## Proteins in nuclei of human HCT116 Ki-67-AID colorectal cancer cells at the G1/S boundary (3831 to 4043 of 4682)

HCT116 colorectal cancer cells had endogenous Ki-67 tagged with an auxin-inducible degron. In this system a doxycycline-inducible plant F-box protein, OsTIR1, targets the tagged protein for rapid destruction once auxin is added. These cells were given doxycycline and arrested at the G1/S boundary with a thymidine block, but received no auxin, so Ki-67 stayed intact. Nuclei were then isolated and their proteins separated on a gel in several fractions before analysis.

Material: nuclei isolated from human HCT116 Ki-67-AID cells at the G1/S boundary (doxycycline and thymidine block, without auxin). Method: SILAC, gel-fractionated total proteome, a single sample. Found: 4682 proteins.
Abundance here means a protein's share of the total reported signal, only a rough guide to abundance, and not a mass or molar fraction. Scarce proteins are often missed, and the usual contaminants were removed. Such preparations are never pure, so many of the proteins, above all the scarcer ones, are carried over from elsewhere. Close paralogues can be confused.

3831. FAM83H – Protein FAM83H	5.2 ppm, usual location: cytoplasm and cytoskeleton
3832. APOBEC3B – DNA dC->dU-editing enzyme APOBEC-3B	5.2 ppm, usual location: nucleus
3833. SCAP – Sterol regulatory element-binding protein cleavage-activating protein	5.2 ppm, usual location: endoplasmic reticulum and Golgi
3834. PTPRF – Receptor-type tyrosine-protein phosphatase F	5.2 ppm, usual location: membrane
3835. DEGS1 – Sphingolipid delta(4)-desaturase DES1	5.1 ppm, usual location: mitochondrion and endoplasmic reticulum
3836. TPPP – Tubulin polymerization-promoting protein	5.1 ppm, usual location: Golgi and cytoplasm
3837. NAXD – ATP-dependent (S)-NAD(P)H-hydrate dehydratase	5.1 ppm, usual location: mitochondrion
3838. PFAS – Phosphoribosylformylglycinamidine synthase	5.1 ppm, usual location: cytoplasm
3839. MBOAT2 – Membrane-bound glycerophospholipid O-acyltransferase 2	5.1 ppm, usual location: endoplasmic reticulum
3840. IER3IP1 – Immediate early response 3-interacting protein 1	5.1 ppm, usual location: endoplasmic reticulum
3841. ATF3 – Cyclic AMP-dependent transcription factor ATF-3	5.1 ppm, usual location: nucleus
3842. PPCS – Phosphopantothenate--cysteine ligase	5.1 ppm
3843. PDXDC1/PDXDC2P – Pyridoxal-dependent decarboxylase domain-containing protein 1	5.1 ppm
3844. ERGIC3 – Endoplasmic reticulum-Golgi intermediate compartment protein 3	5.1 ppm, usual location: endoplasmic reticulum and Golgi
3845. FTH1 – Ferritin heavy chain	5.1 ppm, usual location: cytoplasm and lysosome
3846. CMBL – Carboxymethylenebutenolidase homolog	5.1 ppm, usual location: cytoplasm and cytosol
3847. LRCH3 – DISP complex protein LRCH3	5.1 ppm, usual location: cytoplasm
3848. MNAT1 – CDK-activating kinase assembly factor MAT1	5 ppm, usual location: nucleus
3849. MAD2L2 – Mitotic spindle assembly checkpoint protein MAD2B	5 ppm, usual location: nucleus and cytoplasm
3850. RALB – Ras-related protein Ral-B	5 ppm, usual location: cell membrane and midbody
3851. POGLUT2 – Protein O-glucosyltransferase 2	5 ppm, usual location: endoplasmic reticulum
3852. RNF114 – E3 ubiquitin-protein ligase RNF114	5 ppm, usual location: cytoplasm and nucleus
3853. TMEM256 – Transmembrane protein 256	5 ppm, usual location: membrane
3854. RSPRY1 – RING finger and SPRY domain-containing protein 1	5 ppm, usual location: secreted
3855. DIAPH3 – Protein diaphanous homolog 3	5 ppm, usual location: cytoplasm and nucleus
3856. APOL2 – Apolipoprotein L2	4.9 ppm, usual location: cytoplasm
3857. KEAP1 – Kelch-like ECH-associated protein 1	4.9 ppm, usual location: cytoplasm and nucleus
3858. ALG14 – UDP-N-acetylglucosamine transferase subunit ALG14	4.9 ppm, usual location: endoplasmic reticulum
3859. RBFA – Putative ribosome-binding factor A, mitochondrial	4.9 ppm, usual location: mitochondrion
3860. GSDMD – Gasdermin-D	4.9 ppm, usual location: cytoplasm and cytosol
3861. C3orf33 – Protein C3orf33	4.9 ppm, usual location: membrane and secreted
3862. LNPK – Endoplasmic reticulum junction formation protein lunapark	4.9 ppm, usual location: endoplasmic reticulum
3863. B3GLCT – Beta-1,3-glucosyltransferase	4.9 ppm, usual location: endoplasmic reticulum
3864. TIPRL – TIP41-like protein	4.9 ppm, usual location: cytoplasm
3865. ZCRB1 – Zinc finger CCHC-type and RNA-binding motif-containing protein 1	4.9 ppm, usual location: nucleus and nucleoplasm
3866. MCUB – Calcium uniporter regulatory subunit MCUb, mitochondrial	4.9 ppm, usual location: mitochondrion
3867. RMI2 – RecQ-mediated genome instability protein 2	4.9 ppm, usual location: nucleus
3868. BLTP3B – Bridge-like lipid transfer protein family member 3B	4.9 ppm, usual location: cytoplasm and cytosol
3869. PTP4A2 – Protein tyrosine phosphatase type IVA 2	4.9 ppm, usual location: cell membrane and early endosome
3870. NDUFB11 – NADH dehydrogenase [ubiquinone] 1 beta subcomplex subunit 11, mitochondrial	4.8 ppm, usual location: mitochondrion
3871. SMG1 – Serine/threonine-protein kinase SMG1	4.8 ppm, usual location: nucleus and cytoplasm
3872. SUDS3 – Sin3 histone deacetylase corepressor complex component SDS3	4.8 ppm, usual location: nucleus
3873. PURA – Transcriptional activator protein Pur-alpha	4.8 ppm, usual location: nucleus
3874. ALKBH5 – RNA demethylase ALKBH5	4.8 ppm, usual location: nucleus
3875. TDRD6 – Tudor domain-containing protein 6	4.8 ppm, usual location: cytoplasm
3876. THEM4 – Acyl-coenzyme A thioesterase THEM4	4.8 ppm, usual location: cell membrane and cell projection
3877. GOLM1 – Golgi membrane protein 1	4.8 ppm, usual location: Golgi
3878. FAM20B – Glycosaminoglycan xylosylkinase	4.8 ppm, usual location: Golgi
3879. COPS5 – COP9 signalosome complex subunit 5	4.7 ppm, usual location: cytoplasm and cytosol
3880. YIF1A – Protein YIF1A	4.7 ppm, usual location: endoplasmic reticulum and Golgi
3881. SHTN1 – Shootin-1	4.7 ppm, usual location: perikaryon and cell projection
3882. UBLCP1 – Ubiquitin-like domain-containing CTD phosphatase 1	4.7 ppm, usual location: nucleus
3883. DCPS – m7GpppX diphosphatase	4.7 ppm, usual location: cytoplasm and nucleus
3884. STARD3 – StAR-related lipid transfer protein 3	4.7 ppm, usual location: late endosome membrane
3885. IFT80/TRIM59 – Intraflagellar transport protein 80 homolog	4.7 ppm, usual location: cytoplasm and cytoskeleton
3886. AIMP2 – Aminoacyl tRNA synthase complex-interacting multifunctional protein 2	4.7 ppm, usual location: cytoplasm and cytosol
3887. MMTAG2 – Multiple myeloma tumor-associated protein 2	4.7 ppm
3888. SPG21 – Maspardin	4.7 ppm, usual location: cytoplasm and cytosol
3889. LDLR – Low-density lipoprotein receptor	4.7 ppm, usual location: cell membrane and membrane
3890. TMEM94 – Transmembrane protein 94	4.7 ppm, usual location: endoplasmic reticulum
3891. ARG2 – Arginase-2, mitochondrial	4.7 ppm, usual location: mitochondrion
3892. TAOK1 – Serine/threonine-protein kinase TAO1	4.7 ppm, usual location: cytoplasm
3893. PLK1 – Serine/threonine-protein kinase PLK1	4.7 ppm, usual location: nucleus and chromosome
3894. WAC – WW domain-containing adapter protein with coiled-coil	4.7 ppm, usual location: nucleus
3895. SLC7A6 – Y+L amino acid transporter 2	4.7 ppm, usual location: cell membrane
3896. MCCC1 – Methylcrotonoyl-CoA carboxylase subunit alpha, mitochondrial	4.7 ppm, usual location: mitochondrion
3897. WHR1 – Winged helix repair factor 1	4.7 ppm, usual location: nucleus and cytoplasm
3898. SLC5A6 – Sodium-dependent multivitamin transporter	4.7 ppm, usual location: cell membrane and apical cell membrane
3899. ATPAF1 – ATP synthase mitochondrial F1 complex assembly factor 1	4.7 ppm, usual location: mitochondrion
3900. C6orf89 – Bombesin receptor-activated protein C6orf89	4.6 ppm, usual location: Golgi and midbody
3901. CCDC12 – Coiled-coil domain-containing protein 12	4.6 ppm
3902. MLF2 – Myeloid leukemia factor 2	4.6 ppm, usual location: cytoplasm and nucleus
3903. MAFG – Transcription factor MafG	4.6 ppm, usual location: nucleus
3904. FUT11 – GDP-fucose protein O-fucosyltransferase 4	4.6 ppm, usual location: endoplasmic reticulum
3905. DTX3L – E3 ubiquitin-protein ligase DTX3L	4.6 ppm, usual location: cytoplasm and nucleus
3906. NME6 – Nucleoside diphosphate kinase 6	4.6 ppm
3907. NAB2 – NGFI-A-binding protein 2	4.6 ppm, usual location: nucleus
3908. CBX4 – E3 SUMO-protein ligase CBX4	4.6 ppm, usual location: nucleus
3909. CNTNAP1 – Contactin-associated protein 1	4.6 ppm, usual location: membrane and cell junction
3910. C12orf57 – Protein C10	4.6 ppm, usual location: cytoplasm
3911. CNNM4 – Metal transporter CNNM4	4.6 ppm, usual location: cell membrane
3912. YTHDF3/YTHDF1 – YTH domain-containing family protein 3	4.6 ppm, usual location: cytoplasm and cytosol
3913. EIF2AK4 – eIF-2-alpha kinase GCN2	4.6 ppm, usual location: cytoplasm
3914. SCML2 – Sex comb on midleg-like protein 2	4.6 ppm, usual location: nucleus
3915. RAP1GDS1 – Rap1 GTPase-GDP dissociation stimulator 1	4.6 ppm, usual location: cytoplasm and cytosol
3916. TMEM40 – Transmembrane protein 40	4.5 ppm, usual location: membrane
3917. NTHL1 – Endonuclease III-like protein 1	4.5 ppm, usual location: nucleus and mitochondrion
3918. MRM2 – rRNA methyltransferase 2, mitochondrial	4.5 ppm, usual location: mitochondrion
3919. RRP36 – Ribosomal RNA processing protein 36 homolog	4.5 ppm, usual location: nucleus and nucleolus
3920. TMEM177 – Transmembrane protein 177	4.5 ppm, usual location: mitochondrion
3921. ITPRIPL1 – Inositol 1,4,5-trisphosphate receptor-interacting protein-like 1	4.5 ppm, usual location: cell membrane
3922. CRELD2 – Protein disulfide isomerase CRELD2	4.5 ppm, usual location: endoplasmic reticulum
3923. RB1 – Retinoblastoma-associated protein	4.5 ppm, usual location: nucleus and cytoplasm
3924. RHBDD1 – Rhomboid-related protein 4	4.5 ppm, usual location: endoplasmic reticulum and mitochondrion
3925. PODXL – Podocalyxin	4.5 ppm, usual location: apical cell membrane and cell projection
3926. DNAJC19 – Mitochondrial import inner membrane translocase subunit TIM14	4.5 ppm, usual location: mitochondrion
3927. LRRFIP1 – Leucine-rich repeat flightless-interacting protein 1	4.5 ppm, usual location: nucleus and cytoplasm
3928. GYS1 – Glycogen [starch] synthase, muscle	4.5 ppm
3929. TPX2 – Targeting protein for Xklp2	4.5 ppm, usual location: nucleus and cytoplasm
3930. PLPP6 – Polyisoprenoid diphosphate/phosphate phosphohydrolase PLPP6	4.5 ppm, usual location: endoplasmic reticulum and nucleus
3931. ARSD – Arylsulfatase D	4.5 ppm, usual location: lysosome
3932. VPS36 – Vacuolar protein-sorting-associated protein 36	4.5 ppm, usual location: cytoplasm and endosome
3933. SHPRH – E3 ubiquitin-protein ligase SHPRH	4.5 ppm
3934. SYNE3 – Nesprin-3	4.4 ppm, usual location: nucleus and rough endoplasmic reticulum
3935. TVP23C/TVP23B – Golgi apparatus membrane protein TVP23 homolog C	4.4 ppm, usual location: membrane
3936. USP11 – Ubiquitin carboxyl-terminal hydrolase 11	4.4 ppm, usual location: nucleus and cytoplasm
3937. PPIC – Peptidyl-prolyl cis-trans isomerase C	4.4 ppm, usual location: cytoplasm
3938. NRM – Nurim	4.4 ppm, usual location: nucleus
3939. ICMT – Protein-S-isoprenylcysteine O-methyltransferase	4.4 ppm, usual location: endoplasmic reticulum
3940. SYPL1 – Synaptophysin-like protein 1	4.4 ppm, usual location: cytoplasmic vesicle membrane and melanosome
3941. GRHL2 – Grainyhead-like protein 2 homolog	4.4 ppm, usual location: nucleus and membrane
3942. SEC61B – Protein transport protein Sec61 subunit beta	4.4 ppm, usual location: endoplasmic reticulum
3943. TEX2 – Testis-expressed protein 2	4.4 ppm, usual location: endoplasmic reticulum and nucleus
3944. SEC16A – Protein transport protein Sec16A	4.4 ppm, usual location: endoplasmic reticulum and Golgi
3945. MBP – Myelin basic protein	4.4 ppm, usual location: myelin membrane and nucleus
3946. SCAF4 – SR-related and CTD-associated factor 4	4.3 ppm, usual location: nucleus
3947. ATP5PF – ATP synthase peripheral stalk subunit F6, mitochondrial	4.3 ppm, usual location: mitochondrion
3948. PPID – Peptidyl-prolyl cis-trans isomerase D	4.3 ppm, usual location: cytoplasm and nucleus
3949. CDK4 – Cyclin-dependent kinase 4	4.3 ppm, usual location: cytoplasm and nucleus
3950. FAM177A1 – Protein FAM177A1	4.3 ppm
3951. GIT1 – ARF GTPase-activating protein GIT1	4.3 ppm, usual location: cytoplasm and synapse
3952. COMMD1 – COMM domain-containing protein 1	4.3 ppm, usual location: nucleus and cytoplasm
3953. RFTN1 – Raftlin	4.3 ppm, usual location: cell membrane and cytoplasm
3954. PPP6C – Serine/threonine-protein phosphatase 6 catalytic subunit	4.3 ppm, usual location: mitochondrion and cytoplasm
3955. CFL2 – Cofilin-2	4.3 ppm, usual location: nucleus and cytoplasm
3956. TRIM38 – E3 ubiquitin-protein ligase TRIM38	4.3 ppm, usual location: cytoplasm
3957. FRAS1 – Extracellular matrix organizing protein FRAS1	4.3 ppm, usual location: cell membrane
3958. CERS4 – Ceramide synthase 4	4.3 ppm, usual location: endoplasmic reticulum
3959. EIF1 – Eukaryotic translation initiation factor 1	4.2 ppm, usual location: cytoplasm
3960. BAG3 – BAG family molecular chaperone regulator 3	4.2 ppm, usual location: nucleus and cytoplasm
3961. DCUN1D1 – DCN1-like protein 1	4.2 ppm, usual location: nucleus and cytoplasm
3962. SLC52A2/SLC52A1 – Solute carrier family 52, riboflavin transporter, member 2	4.2 ppm, usual location: cell membrane
3963. ING3 – Inhibitor of growth protein 3	4.2 ppm, usual location: nucleus
3964. HPS6 – BLOC-2 complex member HPS6	4.2 ppm, usual location: microsome membrane and cytoplasm
3965. SHPK – Sedoheptulokinase	4.2 ppm, usual location: cytoplasm
3966. NEK7 – Serine/threonine-protein kinase Nek7	4.2 ppm, usual location: nucleus and cytoplasm
3967. CDK5 – Cyclin-dependent kinase 5	4.2 ppm, usual location: cytoplasm and nucleus
3968. CYB5D2 – Neuferricin	4.2 ppm, usual location: secreted
3969. DOLK – Dolichol kinase	4.2 ppm, usual location: endoplasmic reticulum
3970. WASL – Actin nucleation-promoting factor WASL	4.1 ppm, usual location: cytoplasm and cytoskeleton
3971. BAZ2B – Bromodomain adjacent to zinc finger domain protein 2B	4.1 ppm, usual location: nucleus
3972. KIF1B – Kinesin-like protein KIF1B	4.1 ppm, usual location: cytoplasm and cytoskeleton
3973. RABGGTA – Geranylgeranyl transferase type-2 subunit alpha	4.1 ppm
3974. FUCA2 – Plasma alpha-L-fucosidase	4.1 ppm, usual location: secreted
3975. USF2 – Upstream stimulatory factor 2	4.1 ppm, usual location: nucleus
3976. EPN2 – Epsin-2	4.1 ppm, usual location: cytoplasm and cytoplasmic vesicle
3977. PRPSAP2 – Phosphoribosyl pyrophosphate synthase-associated protein 2	4.1 ppm
3978. SLC37A4 – Glucose-6-phosphate exchanger SLC37A4	4.1 ppm, usual location: endoplasmic reticulum
3979. SAP130 – Histone deacetylase complex subunit SAP130	4.1 ppm, usual location: nucleus
3980. ESRP2 – Epithelial splicing regulatory protein 2	4.1 ppm, usual location: nucleus
3981. BCKDHA – 2-oxoisovalerate dehydrogenase subunit alpha, mitochondrial	4 ppm, usual location: mitochondrion
3982. EPN1 – Epsin-1	4 ppm, usual location: cytoplasm and cell membrane
3983. NDUFB2 – NADH dehydrogenase [ubiquinone] 1 beta subcomplex subunit 2, mitochondrial	4 ppm, usual location: mitochondrion
3984. CHCHD2/CHCHD2P9 – Coiled-coil-helix-coiled-coil-helix domain-containing protein 2	4 ppm, usual location: nucleus and mitochondrion
3985. C6orf120 – UPF0669 protein C6orf120	4 ppm, usual location: secreted
3986. SLC9A1 – Sodium/hydrogen exchanger 1	4 ppm, usual location: cell membrane and basolateral cell membrane
3987. BOLA2 – BolA-like protein 2	4 ppm, usual location: cytoplasm and nucleus
3988. ZC3H7B – Zinc finger CCCH domain-containing protein 7B	4 ppm, usual location: nucleus
3989. MYO9B – Unconventional myosin-IXb	4 ppm, usual location: cytoplasm and cell cortex
3990. DENR – Density-regulated protein	4 ppm, usual location: cytoplasm
3991. BROX – BRO1 domain-containing protein BROX	4 ppm, usual location: nucleus
3992. GTPBP2 – GTP-binding protein 2	3.9 ppm
3993. PKP4/CTNND2 – Plakophilin-4	3.9 ppm, usual location: cell junction and desmosome
3994. HUS1 – Checkpoint protein HUS1	3.9 ppm, usual location: nucleus and cytoplasm
3995. KDM1B – Lysine-specific histone demethylase 2	3.9 ppm, usual location: nucleus and chromosome
3996. LSM5 – U6 snRNA-associated Sm-like protein LSm5	3.9 ppm, usual location: nucleus
3997. TDRD7 – Tudor domain-containing protein 7	3.9 ppm, usual location: cytoplasm
3998. UBA2 – SUMO-activating enzyme subunit 2	3.9 ppm, usual location: cytoplasm and nucleus
3999. NELFE – Negative elongation factor E	3.9 ppm, usual location: nucleus and chromosome
4000. PLAA – Phospholipase A-2-activating protein	3.9 ppm, usual location: nucleus and cytoplasm
4001. CD58 – Lymphocyte function-associated antigen 3	3.9 ppm, usual location: cell membrane
4002. TSTD1 – Thiosulfate:glutathione sulfurtransferase	3.9 ppm, usual location: cytoplasm and perinuclear region
4003. NCOR2 – Nuclear receptor corepressor 2	3.9 ppm, usual location: nucleus
4004. SLC35F2 – Solute carrier family 35 member F2	3.9 ppm, usual location: membrane
4005. NXN – Nucleoredoxin	3.9 ppm, usual location: cytoplasm and cytosol
4006. MIOS – GATOR2 complex protein MIOS	3.9 ppm, usual location: lysosome
4007. TPCN1 – Two pore channel protein 1	3.9 ppm, usual location: lysosome and endosome membrane
4008. SYF2 – Pre-mRNA-splicing factor SYF2	3.9 ppm, usual location: nucleus
4009. ZFP91 – E3 ubiquitin-protein ligase ZFP91	3.9 ppm, usual location: nucleus
4010. CCND1 – G1/S-specific cyclin-D1	3.8 ppm, usual location: nucleus and cytoplasm
4011. TMEM260 – Protein O-mannosyl-transferase TMEM260	3.8 ppm, usual location: endoplasmic reticulum and membrane
4012. SDC4 – Syndecan-4	3.8 ppm, usual location: membrane and secreted
4013. RPE – Ribulose-phosphate 3-epimerase	3.8 ppm
4014. CNOT8 – CCR4-NOT transcription complex subunit 8	3.8 ppm, usual location: cytoplasm and nucleus
4015. DYSF – Dysferlin	3.8 ppm, usual location: cell membrane and sarcolemma
4016. ASCC2 – Activating signal cointegrator 1 complex subunit 2	3.8 ppm, usual location: nucleus
4017. FTO – Alpha-ketoglutarate-dependent dioxygenase FTO	3.8 ppm, usual location: nucleus and cytoplasm
4018. IGSF3 – Immunoglobulin superfamily member 3	3.8 ppm, usual location: membrane
4019. RAC3 – Ras-related C3 botulinum toxin substrate 3	3.8 ppm, usual location: cytoplasm and endomembrane system
4020. SSH1 – Protein phosphatase Slingshot homolog 1	3.8 ppm, usual location: cytoplasm and cytoskeleton
4021. PPIL2 – RING-type E3 ubiquitin-protein ligase PPIL2	3.8 ppm, usual location: nucleus
4022. C19orf25 – UPF0449 protein C19orf25	3.8 ppm
4023. DIPK2A – Divergent protein kinase domain 2A	3.8 ppm, usual location: cytoplasmic vesicle and copi-coated vesicle
4024. DFFA – DNA fragmentation factor subunit alpha	3.8 ppm, usual location: cytoplasm
4025. PRIM1 – DNA primase small subunit	3.8 ppm
4026. AGPAT3 – 1-acyl-sn-glycerol-3-phosphate acyltransferase gamma	3.7 ppm, usual location: endoplasmic reticulum and nucleus
4027. OXNAD1 – Oxidoreductase NAD-binding domain-containing protein 1	3.7 ppm
4028. B2M – Beta-2-microglobulin	3.7 ppm, usual location: secreted and cell surface
4029. NUDT2 – Bis(5'-nucleosyl)-tetraphosphatase [asymmetrical]	3.7 ppm
4030. PDE6D – Retinal rod rhodopsin-sensitive cGMP 3',5'-cyclic phosphodiesterase subunit delta	3.7 ppm, usual location: cytoplasm and cytosol
4031. SLC30A5 – Proton-coupled zinc antiporter SLC30A5	3.7 ppm, usual location: Golgi and cytoplasmic vesicle
4032. MTHFS – 5-formyltetrahydrofolate cyclo-ligase	3.7 ppm, usual location: cytoplasm
4033. PTP4A1 – Protein tyrosine phosphatase type IVA 1	3.7 ppm, usual location: cell membrane and early endosome
4034. ALDH16A1 – Aldehyde dehydrogenase family 16 member A1	3.7 ppm
4035. KRTCAP2 – Dolichyl-diphosphooligosaccharide--protein glycosyltransferase subunit KCP2	3.7 ppm, usual location: endoplasmic reticulum
4036. SIRT5 – NAD-dependent protein deacylase sirtuin-5, mitochondrial	3.7 ppm, usual location: mitochondrion and cytoplasm
4037. MAP2K4 – Dual specificity mitogen-activated protein kinase kinase 4	3.7 ppm, usual location: cytoplasm and nucleus
4038. DERA – Deoxyribose-phosphate aldolase	3.7 ppm, usual location: cytoplasm and cytoplasmic granule
4039. FDX2 – Ferredoxin-2, mitochondrial	3.7 ppm, usual location: mitochondrion
4040. ABHD13 – Protein ABHD13	3.7 ppm, usual location: membrane
4041. MEST – Mesoderm-specific transcript homolog protein	3.7 ppm, usual location: endoplasmic reticulum
4042. PHLDA2 – Pleckstrin homology-like domain family A member 2	3.7 ppm, usual location: cytoplasm and membrane
4043. CHMP2A – Charged multivesicular body protein 2a	3.7 ppm, usual location: late endosome membrane and nucleus